# Trypanosoma cruzi TCDM_06527, Rab GDP dissociation inhibitor

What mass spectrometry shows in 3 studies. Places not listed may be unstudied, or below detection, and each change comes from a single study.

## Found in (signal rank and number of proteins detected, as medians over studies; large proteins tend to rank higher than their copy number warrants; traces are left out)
- cultured cells (Trypanosoma cruzi with Rattus norvegicus) | no. 240 of 3100 (1 study)
- cultured cells | no. 500 of 3200 (3 studies, 440 to 710)
- cultured cells | no. 570 of 1900 (1 study)

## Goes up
- Trypanosoma cruzi Sylvio X10 metacyclic trypomastigotes purified from culture vs Trypanosoma cruzi Sylvio X10 epimastigotes from axenic culture | metacyclic trypomastigotes vs epimastigotes | 2.2-fold (n=4)
- Trypanosoma cruzi Sylvio X10 amastigotes purified from infected H9-C2 cardiomyocyte cultures vs Trypanosoma cruzi Sylvio X10 epimastigotes from axenic culture | amastigotes vs epimastigotes | 2.8-fold (n=4)
- Trypanosoma cruzi Sylvio X10 cell culture-derived trypomastigotes from infected H9-C2 cardiomyocyte cultures vs Trypanosoma cruzi Sylvio X10 epimastigotes from axenic culture | cell-derived trypomastigotes vs epimastigotes | 2.7-fold (n=4)